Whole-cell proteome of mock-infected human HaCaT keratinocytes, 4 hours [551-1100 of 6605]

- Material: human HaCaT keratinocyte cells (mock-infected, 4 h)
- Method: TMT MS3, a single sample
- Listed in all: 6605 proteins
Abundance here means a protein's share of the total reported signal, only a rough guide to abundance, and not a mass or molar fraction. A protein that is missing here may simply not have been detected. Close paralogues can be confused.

symbol,name,share (%)
ATXN2L,Ataxin-2-like protein,0.038
GNL3,Guanine nucleotide-binding protein-like 3,0.037
RACGAP1,Rac GTPase-activating protein 1,0.037
PGD,"6-phosphogluconate dehydrogenase, decarboxylating",0.037
PITRM1,"Presequence protease, mitochondrial",0.037
CAPRIN1,Caprin-1,0.037
DCTN1,Dynactin subunit 1,0.037
RPS18,Small ribosomal subunit protein uS13,0.037
PKP2,Plakophilin-2,0.037
AIMP2,Aminoacyl tRNA synthase complex-interacting multifunctional protein 2,0.037
NUP205,Nuclear pore complex protein Nup205,0.037
GLG1,Golgi apparatus protein 1,0.037
SEC16A,Protein transport protein Sec16A,0.037
ETF1,Eukaryotic peptide chain release factor subunit 1,0.037
CYFIP1,Cytoplasmic FMR1-interacting protein 1,0.037
ROCK2,Rho-associated protein kinase 2,0.037
NACA,"Nascent polypeptide-associated complex subunit alpha, muscle-specific form",0.037
CAPG,Macrophage-capping protein,0.037
MYO1E,Unconventional myosin-Ie,0.037
NSF,Vesicle-fusing ATPase,0.037
ASCC3,Activating signal cointegrator 1 complex subunit 3,0.037
SCP2,Sterol carrier protein 2,0.037
TCEA1,Transcription elongation factor A protein 1,0.037
ATP5PO,"ATP synthase peripheral stalk subunit OSCP, mitochondrial",0.037
CORO1C,Coronin-1C,0.036
PES1,Pescadillo homolog,0.036
RBBP7,Histone-binding protein RBBP7,0.036
GPD2,"Glycerol-3-phosphate dehydrogenase, mitochondrial",0.036
PSMC6,26S proteasome regulatory subunit 10B,0.036
ACSL3,Fatty acid CoA ligase Acsl3,0.036
MYL12B,Myosin regulatory light chain 12B,0.036
RPL6,Large ribosomal subunit protein eL6,0.036
ABCD3,ATP-binding cassette sub-family D member 3,0.036
GTF2F1,General transcription factor IIF subunit 1,0.036
OGDH,2-oxoglutarate dehydrogenase complex component E1,0.036
YWHAH,14-3-3 protein eta,0.036
CLIC1,Chloride intracellular channel protein 1,0.036
EPB41L2,Band 4.1-like protein 2,0.036
DST,Dystonin,0.036
NUP98,Nuclear pore complex protein Nup98-Nup96,0.036
DYNC1LI2,Cytoplasmic dynein 1 light intermediate chain 2,0.036
NOC3L,Nucleolar complex protein 3 homolog,0.036
PRMT5,Protein arginine N-methyltransferase 5,0.036
NAMPT,Nicotinamide phosphoribosyltransferase,0.036
RPS4X,"Small ribosomal subunit protein eS4, X isoform",0.036
ELAC2,Zinc phosphodiesterase ELAC protein 2,0.036
UBXN4,UBX domain-containing protein 4,0.036
HSD17B4,Peroxisomal multifunctional enzyme type 2,0.036
JPT2,Jupiter microtubule associated homolog 2,0.036
NOMO2,BOS complex subunit NOMO2,0.036
DNM2,Dynamin-2,0.035
UBA6,Ubiquitin-like modifier-activating enzyme 6,0.035
UBAP2L,Ubiquitin-associated protein 2-like,0.035
RBM28,RNA-binding protein 28,0.035
WDR1,WD repeat-containing protein 1,0.035
UTRN,Utrophin,0.035
LARP1,La-related protein 1,0.035
CAV1,Caveolin-1,0.035
RCC2,Protein RCC2,0.035
CDC5L,Cell division cycle 5-like protein,0.035
MDN1,Midasin,0.035
RPS17,Small ribosomal subunit protein eS17,0.035
VAPA,Vesicle-associated membrane protein-associated protein A,0.035
SAFB,Scaffold attachment factor B1,0.035
KLC1,Kinesin light chain 1,0.035
HP1BP3,Heterochromatin protein 1-binding protein 3,0.035
SHMT2,"Serine hydroxymethyltransferase, mitochondrial",0.035
DLST,"Dihydrolipoyllysine-residue succinyltransferase component of 2-oxoglutarate dehydrogenase complex, mitochondrial",0.035
RBBP6,E3 ubiquitin-protein ligase RBBP6,0.035
NIBAN1,Protein Niban 1,0.035
MSH2,DNA mismatch repair protein Msh2,0.035
VAPB,Vesicle-associated membrane protein-associated protein B/C,0.035
RPS6KA1,Ribosomal protein S6 kinase alpha-1,0.035
RPL23A,Large ribosomal subunit protein uL23,0.035
TFG,Protein TFG,0.035
RALB,Ras-related protein Ral-B,0.035
ADH5,Alcohol dehydrogenase class-3,0.035
OPTN,Optineurin,0.035
PAK2,Serine/threonine-protein kinase PAK 2,0.034
FERMT1,Fermitin family homolog 1,0.034
AGPS,"Alkyldihydroxyacetonephosphate synthase, peroxisomal",0.034
DNM1L,Dynamin-1-like protein,0.034
NIPBL,Nipped-B-like protein,0.034
TOMM40,Mitochondrial import receptor subunit TOM40 homolog,0.034
RPS5,Small ribosomal subunit protein uS7,0.034
SAMD9,Sterile alpha motif domain-containing protein 9,0.034
TNPO1,Transportin-1,0.034
BPTF,Nucleosome-remodeling factor subunit BPTF,0.034
RBM12,RNA-binding protein 12,0.034
STK39,STE20/SPS1-related proline-alanine-rich protein kinase,0.034
COPG2,Coatomer subunit gamma-2,0.034
ROCK1,Rho-associated protein kinase 1,0.034
DSG3,Desmoglein-3,0.034
SMCHD1,Structural maintenance of chromosomes flexible hinge domain-containing protein 1,0.034
ERLIN2,Erlin-2,0.034
TUBA1C,Tubulin alpha-1C chain,0.034
EIF2S3,Eukaryotic translation initiation factor 2 subunit 3,0.034
DNAAF5,Dynein axonemal assembly factor 5,0.034
H1-0,Histone H1.0,0.034
GTPBP4,GTP-binding protein 4,0.034
KNL1,Outer kinetochore KNL1 complex subunit KNL1,0.034
EIF3L,Eukaryotic translation initiation factor 3 subunit L,0.034
RPL26,Large ribosomal subunit protein uL24,0.034
WARS1,"Tryptophan--tRNA ligase, cytoplasmic",0.034
RSF1,Remodeling and spacing factor 1,0.034
RPL35A,Large ribosomal subunit protein eL33,0.034
CCAR1,Cell division cycle and apoptosis regulator protein 1,0.034
UBA2,SUMO-activating enzyme subunit 2,0.034
HEATR1,HEAT repeat-containing protein 1,0.034
VWA8,von Willebrand factor A domain-containing protein 8,0.034
NLRP2,"NACHT, LRR and PYD domains-containing protein 2",0.033
MVP,Major vault protein,0.033
UGP2,UTP--glucose-1-phosphate uridylyltransferase,0.033
EPS15,Epidermal growth factor receptor substrate 15,0.033
RPL9,Large ribosomal subunit protein uL6,0.033
EEF1B2,Elongation factor 1-beta,0.033
GSN,Gelsolin,0.033
TUBB6,Tubulin beta-6 chain,0.033
IL18,Interleukin-18,0.033
PSMA3,Proteasome subunit alpha type-3,0.033
LETM1,Mitochondrial proton/calcium exchanger protein,0.033
CKMT1A,"Creatine kinase U-type, mitochondrial",0.033
DDT,D-dopachrome decarboxylase,0.033
SLC25A24,Mitochondrial adenyl nucleotide antiporter SLC25A24,0.033
HGS,Hepatocyte growth factor-regulated tyrosine kinase substrate,0.033
DDX19B,ATP-dependent RNA helicase DDX19B,0.033
ALPP,"Alkaline phosphatase, placental type",0.033
DNTTIP2,Deoxynucleotidyltransferase terminal-interacting protein 2,0.033
EIF3E,Eukaryotic translation initiation factor 3 subunit E,0.033
PPP1R13L,RelA-associated inhibitor,0.033
GTF3C4,General transcription factor 3C polypeptide 4,0.033
CNOT1,CCR4-NOT transcription complex subunit 1,0.033
ATAD3B,ATPase family AAA domain-containing protein 3B,0.033
PNPT1,"Polyribonucleotide nucleotidyltransferase 1, mitochondrial",0.033
TRIM25,E3 ubiquitin/ISG15 ligase TRIM25,0.033
ACO2,"Aconitate hydratase, mitochondrial",0.033
DIS3,Exosome complex exonuclease RRP44,0.033
ANXA3,Annexin A3,0.033
ACAT1,"Acetyl-CoA acetyltransferase, mitochondrial",0.033
BAZ1A,Bromodomain adjacent to zinc finger domain protein 1A,0.033
ATL3,Atlastin-3,0.033
FUBP3,Far upstream element-binding protein 3,0.033
OPA1,"Dynamin-like GTPase OPA1, mitochondrial",0.033
S100A11,Protein S100-A11,0.033
SF1,Splicing factor 1,0.032
RNF40,E3 ubiquitin-protein ligase BRE1B,0.032
AKR1A1,Aldo-keto reductase family 1 member A1,0.032
SCFD1,Sec1 family domain-containing protein 1,0.032
CUL2,Cullin-2,0.032
NUTF2,Nuclear transport factor 2,0.032
SET,Protein SET,0.032
CHMP4B,Charged multivesicular body protein 4b,0.032
ACADVL,"Very long-chain specific acyl-CoA dehydrogenase, mitochondrial",0.032
SHTN1,Shootin-1,0.032
ANXA2,Annexin A2,0.032
VDAC1,Non-selective voltage-gated ion channel VDAC1,0.032
LRRC47,Leucine-rich repeat-containing protein 47,0.032
FANCI,Fanconi anemia group I protein,0.032
SUGT1,Protein SGT1 homolog,0.032
BZW2,eIF5-mimic protein 1,0.032
PCBP1,Poly(rC)-binding protein 1,0.032
ABCF2,ATP-binding cassette sub-family F member 2,0.032
BCLAF1,Bcl-2-associated transcription factor 1,0.032
HELLS,Lymphoid-specific helicase,0.032
CAPN2,Calpain-2 catalytic subunit,0.032
ACOT7,Cytosolic acyl coenzyme A thioester hydrolase,0.032
API5,Apoptosis inhibitor 5,0.032
SMARCC2,SWI/SNF complex subunit SMARCC2,0.032
PHB2,Prohibitin-2,0.032
WBP11,WW domain-binding protein 11,0.032
FTSJ3,pre-rRNA 2'-O-ribose RNA methyltransferase FTSJ3,0.032
ZNF638,Zinc finger protein 638,0.032
PHF3,PHD finger protein 3,0.032
COTL1,Coactosin-like protein,0.032
EXOSC10,Exosome complex component 10,0.032
DNAJA1,DnaJ homolog subfamily A member 1,0.032
RTF2,Replication termination factor 2,0.031
TPP2,Tripeptidyl-peptidase 2,0.031
DBNL,Drebrin-like protein,0.031
RPS6,Small ribosomal subunit protein eS6,0.031
VAV2,Guanine nucleotide exchange factor VAV2,0.031
RAB7A,Ras-related protein Rab-7a,0.031
RPL18,Large ribosomal subunit protein eL18,0.031
ZRANB2,Zinc finger Ran-binding domain-containing protein 2,0.031
UMPS,Uridine 5'-monophosphate synthase,0.031
RBM26,RNA-binding protein 26,0.031
SRP14,Signal recognition particle 14 kDa protein,0.031
ALDH9A1,4-trimethylaminobutyraldehyde dehydrogenase,0.031
MCTS1,Malignant T-cell-amplified sequence 1,0.031
PHB1,Prohibitin 1,0.031
HCFC1,Host cell factor 1,0.031
MDC1,Mediator of DNA damage checkpoint protein 1,0.031
CIT,Citron Rho-interacting kinase,0.031
NOL8,Nucleolar protein 8,0.031
PPM1G,Protein phosphatase 1G,0.031
RAB3GAP2,Rab3 GTPase-activating protein non-catalytic subunit,0.031
SEC24C,Protein transport protein Sec24C,0.031
SLC25A4,ADP/ATP translocase 1,0.031
SRPRA,Signal recognition particle receptor subunit alpha,0.031
ZFR,Zinc finger RNA-binding protein,0.031
GTF3C1,General transcription factor 3C polypeptide 1,0.031
CTR9,RNA polymerase-associated protein CTR9 homolog,0.031
PNP,Purine nucleoside phosphorylase,0.031
PRDX2,Peroxiredoxin-2,0.031
G6PD,Glucose-6-phosphate 1-dehydrogenase,0.031
PSMC4,26S proteasome regulatory subunit 6B,0.031
ANKHD1,Ankyrin repeat and KH domain-containing protein 1,0.031
MIA3,Transport and Golgi organization protein 1 homolog,0.031
NCKAP1,Nck-associated protein 1,0.031
RO60,RNA-binding protein RO60,0.031
MPI,Mannose-6-phosphate isomerase,0.031
KIF15,Kinesin-like protein KIF15,0.031
CD2AP,CD2-associated protein,0.031
IPO7,Importin-7,0.031
PTBP1,Polypyrimidine tract-binding protein 1,0.031
CBX3,Chromobox protein homolog 3,0.031
MRPS22,Small ribosomal subunit protein mS22,0.03
EIF3G,Eukaryotic translation initiation factor 3 subunit G,0.03
ETFA,"Electron transfer flavoprotein subunit alpha, mitochondrial",0.03
MACROH2A1,Core histone macro-H2A.1,0.03
ARHGAP29,Rho GTPase-activating protein 29,0.03
BUB3,Mitotic checkpoint protein BUB3,0.03
NUP133,Nuclear pore complex protein Nup133,0.03
RPS16,Small ribosomal subunit protein uS9,0.03
CRYBG3,Very large A-kinase anchor protein,0.03
UBR5,E3 ubiquitin-protein ligase UBR5,0.03
RAB11FIP1,Rab11 family-interacting protein 1,0.03
TBC1D2,TBC1 domain family member 2A,0.03
SNW1,SNW domain-containing protein 1,0.03
KIF14,Kinesin-like protein KIF14,0.03
SNRPB,Small nuclear ribonucleoprotein-associated proteins B and B',0.03
SNRPD3,Small nuclear ribonucleoprotein Sm D3,0.03
TXNDC5,Thioredoxin domain-containing protein 5,0.03
RPL23,Large ribosomal subunit protein uL14,0.03
LAP3,Cytosol aminopeptidase,0.03
DPYSL2,Dihydropyrimidinase-related protein 2,0.03
AP2M1,AP-2 complex subunit mu,0.03
PRPF19,Pre-mRNA-processing factor 19,0.03
MICALL1,MICAL-like protein 1,0.03
DLGAP5,Disks large-associated protein 5,0.03
IDE,Insulin-degrading enzyme,0.03
THOC2,THO complex subunit 2,0.03
UBE2N,Ubiquitin-conjugating enzyme E2 N,0.03
TAF15,TATA-binding protein-associated factor 2N,0.03
VPS35,Vacuolar protein sorting-associated protein 35,0.029
TSR1,Pre-rRNA-processing protein TSR1 homolog,0.029
CTCF,Transcriptional repressor CTCF,0.029
ERC1,ELKS/Rab6-interacting/CAST family member 1,0.029
RDX,Radixin,0.029
ADRM1,Proteasomal ubiquitin receptor ADRM1,0.029
SKIC3,Superkiller complex protein 3,0.029
DDX54,ATP-dependent RNA helicase DDX54,0.029
SIN3A,Paired amphipathic helix protein Sin3a,0.029
FAM120A,Constitutive coactivator of PPAR-gamma-like protein 1,0.029
PRXL2A,Peroxiredoxin-like 2A,0.029
CGN,Cingulin,0.029
CARS1,"Cysteine--tRNA ligase, cytoplasmic",0.029
PSMA7,Proteasome subunit alpha type-7,0.029
HNRNPH1,Heterogeneous nuclear ribonucleoprotein H,0.029
EHBP1L1,EH domain-binding protein 1-like protein 1,0.029
HMGB3,High mobility group protein B3,0.029
USP5,Ubiquitin carboxyl-terminal hydrolase 5,0.029
POLR2B,DNA-directed RNA polymerase II subunit RPB2,0.029
ATRX,Transcriptional regulator ATRX,0.029
GSTO1,Glutathione S-transferase omega-1,0.029
SARS1,"Serine--tRNA ligase, cytoplasmic",0.029
SYMPK,Symplekin,0.029
EPS8L2,Epidermal growth factor receptor kinase substrate 8-like protein 2,0.029
ARHGDIA,Rho GDP-dissociation inhibitor 1,0.029
DOCK5,Dedicator of cytokinesis protein 5,0.029
CBR1,Carbonyl reductase [NADPH] 1,0.029
VARS1,Valine--tRNA ligase,0.029
RALY,RNA-binding protein Raly,0.029
FEN1,Flap endonuclease 1,0.029
SPCS2,Signal peptidase complex subunit 2,0.029
MRPL39,Large ribosomal subunit protein mL39,0.029
NNT,"NAD(P) transhydrogenase, mitochondrial",0.029
KHDRBS1,"KH domain-containing, RNA-binding, signal transduction-associated protein 1",0.029
EBNA1BP2,Probable rRNA-processing protein EBP2,0.029
GFPT1,Glutamine--fructose-6-phosphate aminotransferase [isomerizing] 1,0.029
ERP44,Endoplasmic reticulum resident protein 44,0.029
RPS11,Small ribosomal subunit protein uS17,0.029
TPD52L2,Tumor protein D54,0.028
NUP54,Nucleoporin p54,0.028
CDC42,Cell division control protein 42 homolog,0.028
RB1,Retinoblastoma-associated protein,0.028
RAN,GTP-binding nuclear protein Ran,0.028
JPT1,Jupiter microtubule associated homolog 1,0.028
NQO1,NAD(P)H dehydrogenase [quinone] 1,0.028
TRMT6,tRNA (adenine(58)-N(1))-methyltransferase non-catalytic subunit TRM6,0.028
SAR1B,Small COPII coat GTPase SAR1B,0.028
DPP3,Dipeptidyl peptidase 3,0.028
AP1B1,AP-1 complex subunit beta-1,0.028
MTDH,Protein LYRIC,0.028
SARG,Specifically androgen-regulated gene protein,0.028
TCERG1,Transcription elongation regulator 1,0.028
ANP32B,Acidic leucine-rich nuclear phosphoprotein 32 family member B,0.028
RABGAP1,Rab GTPase-activating protein 1,0.028
LONP1,"Lon protease homolog, mitochondrial",0.028
CTNNBL1,Beta-catenin-like protein 1,0.028
CD109,CD109 antigen,0.028
PSME2,Proteasome activator complex subunit 2,0.028
LUZP1,Leucine zipper protein 1,0.028
KDM3B,Lysine-specific demethylase 3B,0.028
VDAC2,Non-selective voltage-gated ion channel VDAC2,0.028
RNPEP,Aminopeptidase B,0.028
LGALS3,Galectin-3,0.028
SPATS2L,SPATS2-like protein,0.028
HNRNPAB,Heterogeneous nuclear ribonucleoprotein A/B,0.028
ACACA,Acetyl-CoA carboxylase 1,0.028
RPS7,Small ribosomal subunit protein eS7,0.028
EIF3J,Eukaryotic translation initiation factor 3 subunit J,0.028
NIT2,Omega-amidase NIT2,0.028
SNX1,Sorting nexin-1,0.028
TOMM34,Mitochondrial import receptor subunit TOM34,0.028
UBE2O,(E3-independent) E2 ubiquitin-conjugating enzyme,0.028
STT3A,Dolichyl-diphosphooligosaccharide--protein glycosyltransferase subunit STT3A,0.028
BAG3,BAG family molecular chaperone regulator 3,0.028
DHX38,Pre-mRNA-splicing factor ATP-dependent RNA helicase PRP16,0.028
DYNC1LI1,Cytoplasmic dynein 1 light intermediate chain 1,0.028
NMT1,Glycylpeptide N-tetradecanoyltransferase 1,0.028
CYCS,Cytochrome c,0.028
ATP6V1A,V-type proton ATPase catalytic subunit A,0.028
DNAJC7,DnaJ homolog subfamily C member 7,0.028
RBM10,RNA-binding protein 10,0.027
GFM1,"Elongation factor G, mitochondrial",0.027
KDM1A,Lysine-specific histone demethylase 1A,0.027
NAA10,N-alpha-acetyltransferase 10,0.027
PRRC2B,Protein PRRC2B,0.027
MBD1,Methyl-CpG-binding domain protein 1,0.027
CTTN,Src substrate cortactin,0.027
PAICS,Bifunctional phosphoribosylaminoimidazole carboxylase/phosphoribosylaminoimidazole succinocarboxamide synthetase,0.027
RPS14,Small ribosomal subunit protein uS11,0.027
ZNF622,Cytoplasmic 60S subunit biogenesis factor ZNF622,0.027
LRRC59,Leucine-rich repeat-containing protein 59,0.027
GNL3L,Guanine nucleotide-binding protein-like 3-like protein,0.027
RPL19,Large ribosomal subunit protein eL19,0.027
NUP50,Nuclear pore complex protein Nup50,0.027
ZC3H14,Zinc finger CCCH domain-containing protein 14,0.027
MCM7,DNA replication licensing factor MCM7,0.027
CPT1A,"Carnitine O-palmitoyltransferase 1, liver isoform",0.027
KIFC1,Kinesin-like protein KIFC1,0.027
CIP2A,Protein CIP2A,0.027
RAP1B,Ras-related protein Rap-1b,0.027
STRAP,Serine-threonine kinase receptor-associated protein,0.027
SUCLA2,"Succinate--CoA ligase [ADP-forming] subunit beta, mitochondrial",0.027
CASK,Peripheral plasma membrane protein CASK,0.027
UBR7,Putative E3 ubiquitin-protein ligase UBR7,0.027
SERPINB1,Leukocyte elastase inhibitor,0.027
CUL4B,Cullin-4B,0.027
SEC23IP,SEC23-interacting protein,0.027
HSD17B10,3-hydroxyacyl-CoA dehydrogenase type-2,0.027
COBLL1,Cordon-bleu protein-like 1,0.027
NAP1L4,Nucleosome assembly protein 1-like 4,0.027
C6orf132,Uncharacterized protein C6orf132,0.027
GRPEL1,"GrpE protein homolog 1, mitochondrial",0.027
UCHL3,Ubiquitin carboxyl-terminal hydrolase isozyme L3,0.027
ARHGDIB,Rho GDP-dissociation inhibitor 2,0.027
STOML2,"Stomatin-like protein 2, mitochondrial",0.027
PTBP3,Polypyrimidine tract-binding protein 3,0.027
GOLGA3,Golgin subfamily A member 3,0.027
ANO1,Anoctamin-1,0.027
SAFB2,Scaffold attachment factor B2,0.027
UQCRC2,"Cytochrome b-c1 complex subunit 2, mitochondrial",0.027
TIAL1,Nucleolysin TIAR,0.027
PRRC2A,Protein PRRC2A,0.027
BRIX1,Ribosome biogenesis protein BRX1 homolog,0.027
MEAK7,MTOR-associated protein MEAK7,0.027
XPO5,Exportin-5,0.027
EPS15L1,Epidermal growth factor receptor substrate 15-like 1,0.027
ELP1,Elongator complex protein 1,0.027
MAP2K2,Dual specificity mitogen-activated protein kinase kinase 2,0.027
SNRPA,U1 small nuclear ribonucleoprotein A,0.027
PDLIM5,PDZ and LIM domain protein 5,0.027
PLCB3,"1-phosphatidylinositol 4,5-bisphosphate phosphodiesterase beta-3",0.026
MAD1L1,Mitotic spindle assembly checkpoint protein MAD1,0.026
VPS13A,Intermembrane lipid transfer protein VPS13A,0.026
SRP72,Signal recognition particle subunit SRP72,0.026
POLA1,DNA polymerase alpha catalytic subunit,0.026
ABCF1,ATP-binding cassette sub-family F member 1,0.026
ACTR2,Actin-related protein 2,0.026
SEC31A,Protein transport protein Sec31A,0.026
RHOC,Rho-related GTP-binding protein RhoC,0.026
SART1,U4/U6.U5 tri-snRNP-associated protein 1,0.026
SRP68,Signal recognition particle subunit SRP68,0.026
PTGR1,Prostaglandin reductase 1,0.026
COX4I1,"Cytochrome c oxidase subunit 4 isoform 1, mitochondrial",0.026
PPP1R12A,Protein phosphatase 1 regulatory subunit 12A,0.026
RBM14,RNA-binding protein 14,0.026
BASP1,Brain acid soluble protein 1,0.026
GIGYF2,GRB10-interacting GYF protein 2,0.026
ATAD2,ATPase family AAA domain-containing protein 2,0.026
STK24,Serine/threonine-protein kinase 24,0.026
FAT1,Protocadherin Fat 1,0.026
SNX6,Sorting nexin-6,0.026
GAPVD1,GTPase-activating protein and VPS9 domain-containing protein 1,0.026
USP10,Ubiquitin carboxyl-terminal hydrolase 10,0.026
ZC3H11A,Zinc finger CCCH domain-containing protein 11A,0.026
SEPTIN2,Septin-2,0.026
TNS3,Tensin-3,0.026
TMPO,"Lamina-associated polypeptide 2, isoform alpha",0.026
PCM1,Pericentriolar material 1 protein,0.026
DNAJB1,DnaJ homolog subfamily B member 1,0.026
EIF3H,Eukaryotic translation initiation factor 3 subunit H,0.026
GLS,"Glutaminase kidney isoform, mitochondrial",0.026
XRN1,5'-3' exoribonuclease 1,0.026
RPL36AL,Ribosomal protein eL42-like,0.026
ZYX,Zyxin,0.026
RPSA,Small ribosomal subunit protein uS2,0.026
RAD23B,UV excision repair protein RAD23 homolog B,0.026
COX5A,"Cytochrome c oxidase subunit 5A, mitochondrial",0.026
IGF2BP3,Insulin-like growth factor 2 mRNA-binding protein 3,0.026
RPAP3,RNA polymerase II-associated protein 3,0.026
DUT,"Deoxyuridine 5'-triphosphate nucleotidohydrolase, mitochondrial",0.026
SRSF4,Serine/arginine-rich splicing factor 4,0.026
SWAP70,Switch-associated protein 70,0.026
THOP1,Thimet oligopeptidase,0.026
SRPRB,Signal recognition particle receptor subunit beta,0.025
COL17A1,Collagen alpha-1(XVII) chain,0.025
SETX,Probable helicase senataxin,0.025
MAT2A,S-adenosylmethionine synthase isoform type-2,0.025
HNRNPH3,Heterogeneous nuclear ribonucleoprotein H3,0.025
POLR1A,DNA-directed RNA polymerase I subunit RPA1,0.025
BMS1,Ribosome biogenesis protein BMS1 homolog,0.025
EIF6,Eukaryotic translation initiation factor 6,0.025
CKAP4,Cytoskeleton-associated protein 4,0.025
CPNE3,Copine-3,0.025
ALCAM,CD166 antigen,0.025
SRSF1,Serine/arginine-rich splicing factor 1,0.025
TTC1,Tetratricopeptide repeat protein 1,0.025
RPL28,Large ribosomal subunit protein eL28,0.025
ECI2,Enoyl-CoA delta isomerase 2,0.025
CAT,Catalase,0.025
RPS13,Small ribosomal subunit protein uS15,0.025
PRPS2,Ribose-phosphate pyrophosphokinase 2,0.025
FHL2,Four and a half LIM domains protein 2,0.025
FLOT2,Flotillin-2,0.025
APEH,Acylamino-acid-releasing enzyme,0.025
ADSL,Adenylosuccinate lyase,0.025
RPL12,Large ribosomal subunit protein uL11,0.025
BANF1,Barrier-to-autointegration factor,0.025
XAB2,Pre-mRNA-splicing factor SYF1,0.025
PCMT1,Protein-L-isoaspartate(D-aspartate) O-methyltransferase,0.025
ANKLE2,Ankyrin repeat and LEM domain-containing protein 2,0.025
HDAC2,Histone deacetylase 2,0.025
BOD1L1,Biorientation of chromosomes in cell division protein 1-like 1,0.025
VDAC3,Non-selective voltage-gated ion channel VDAC3,0.025
LUC7L2,Putative RNA-binding protein Luc7-like 2,0.025
DDX56,Probable ATP-dependent RNA helicase DDX56,0.025
MOV10,Helicase MOV-10,0.025
PFKM,"ATP-dependent 6-phosphofructokinase, muscle type",0.025
C12orf57,Protein C10,0.025
DBI,Acyl-CoA-binding protein,0.025
RCC1,Regulator of chromosome condensation,0.025
MICU1,"Calcium uptake protein 1, mitochondrial",0.025
GNL2,Nucleolar GTP-binding protein 2,0.025
LTN1,E3 ubiquitin-protein ligase listerin,0.025
LMAN1,Protein ERGIC-53,0.025
RSU1,Ras suppressor protein 1,0.025
SCRIB,Protein scribble homolog,0.025
LARP7,La-related protein 7,0.025
HSDL2,Hydroxysteroid dehydrogenase-like protein 2,0.025
XPNPEP1,Xaa-Pro aminopeptidase 1,0.025
BPNT1,"3'(2'),5'-bisphosphate nucleotidase 1",0.025
SCAF11,Protein SCAF11,0.025
SMAP,Small acidic protein,0.025
CBR3,Carbonyl reductase [NADPH] 3,0.024
SKIC2,Superkiller complex protein 2,0.024
SH3BP1,SH3 domain-binding protein 1,0.024
RAB3GAP1,Rab3 GTPase-activating protein catalytic subunit,0.024
PUM3,Pumilio homolog 3,0.024
DSTN,Destrin,0.024
ACOT9,"Acyl-coenzyme A thioesterase 9, mitochondrial",0.024
EHBP1,EH domain-binding protein 1,0.024
REXO4,RNA exonuclease 4,0.024
ACADM,"Medium-chain specific acyl-CoA dehydrogenase, mitochondrial",0.024
TUT7,Terminal uridylyltransferase 7,0.024
PAFAH1B1,Platelet-activating factor acetylhydrolase IB subunit beta,0.024
USP47,Ubiquitin carboxyl-terminal hydrolase 47,0.024
TRIM16,Tripartite motif-containing protein 16,0.024
CLTB,Clathrin light chain B,0.024
AGL,Glycogen debranching enzyme,0.024
CWF19L1,CWF19-like protein 1,0.024
PRPF40A,Pre-mRNA-processing factor 40 homolog A,0.024
PTPN11,Tyrosine-protein phosphatase non-receptor type 11,0.024
ARFGEF1,Brefeldin A-inhibited guanine nucleotide-exchange protein 1,0.024
NUP155,Nuclear pore complex protein Nup155,0.024
RANBP3,Ran-binding protein 3,0.024
RPS15,Small ribosomal subunit protein uS19,0.024
NUP107,Nuclear pore complex protein Nup107,0.024
CPSF6,Cleavage and polyadenylation specificity factor subunit 6,0.024
CSTF3,Cleavage stimulation factor subunit 3,0.024
SH3GLB2,Endophilin-B2,0.024
IGF2R,Cation-independent mannose-6-phosphate receptor,0.024
SEC63,Translocation protein SEC63 homolog,0.024
PTPN1,Tyrosine-protein phosphatase non-receptor type 1,0.024
HNRNPUL1,Heterogeneous nuclear ribonucleoprotein U-like protein 1,0.024
RBM19,Probable RNA-binding protein 19,0.024
TAX1BP1,Tax1-binding protein 1,0.024
PSMB6,Proteasome subunit beta type-6,0.024
KIF20A,Kinesin-like protein KIF20A,0.024
MAPK1,Mitogen-activated protein kinase 1,0.024
POLD1,DNA polymerase delta catalytic subunit,0.024
ACTR3,Actin-related protein 3,0.024
ZC3H15,Zinc finger CCCH domain-containing protein 15,0.024
NANS,N-acetylneuraminate-9-phosphate synthase,0.024
CSNK1A1,Casein kinase I isoform alpha,0.024
EHD2,EH domain-containing protein 2,0.024
WAPL,Wings apart-like protein homolog,0.024
DNAJC13,DnaJ homolog subfamily C member 13,0.024
DLAT,"Dihydrolipoyllysine-residue acetyltransferase component of pyruvate dehydrogenase complex, mitochondrial",0.024
PPP1R10,Serine/threonine-protein phosphatase 1 regulatory subunit 10,0.024
GPATCH8,G patch domain-containing protein 8,0.024
PSME3,Proteasome activator complex subunit 3,0.024
VASP,Vasodilator-stimulated phosphoprotein,0.024
ITPR3,"Inositol 1,4,5-trisphosphate-gated calcium channel ITPR3",0.024
CAPZA1,F-actin-capping protein subunit alpha-1,0.024
DKC1,H/ACA ribonucleoprotein complex subunit DKC1,0.024
AP3B1,AP-3 complex subunit beta-1,0.024
PREPL,Prolyl endopeptidase-like,0.024
TUBGCP3,Gamma-tubulin complex component 3,0.024
PGM2,Phosphopentomutase,0.024
MRPS7,Small ribosomal subunit protein uS7m,0.024
DDX23,Probable ATP-dependent RNA helicase DDX23,0.024
PARP4,Protein mono-ADP-ribosyltransferase PARP4,0.024
CSTF2T,Cleavage stimulation factor subunit 2 tau variant,0.023
CIAPIN1,Anamorsin,0.023
SUPT5H,Transcription elongation factor SPT5,0.023
FAT2,Protocadherin Fat 2,0.023
CDH1,Cadherin-1,0.023
ITPA,Inosine triphosphate pyrophosphatase,0.023
IGF2BP2,Insulin-like growth factor 2 mRNA-binding protein 2,0.023
DOCK9,Dedicator of cytokinesis protein 9,0.023
TRIO,Triple functional domain protein,0.023
CDK1,Cyclin-dependent kinase 1,0.023
PBK,Lymphokine-activated killer T-cell-originated protein kinase,0.023
RPLP2,Large ribosomal subunit protein P2,0.023
SUPT6H,Transcription elongation factor SPT6,0.023
AP2A2,AP-2 complex subunit alpha-2,0.023
CUL3,Cullin-3,0.023
PRP4K,Serine/threonine-protein kinase PRP4 homolog,0.023
BICD2,Protein bicaudal D homolog 2,0.023
FLOT1,Flotillin-1,0.023
PARN,Poly(A)-specific ribonuclease PARN,0.023
ZPR1,Zinc finger protein ZPR1,0.023
DDX47,Probable ATP-dependent RNA helicase DDX47,0.023
NAXE,NAD(P)H-hydrate epimerase,0.023
NSFL1C,NSFL1 cofactor p47,0.023
CDC73,Parafibromin,0.023
STIM1,Stromal interaction molecule 1,0.023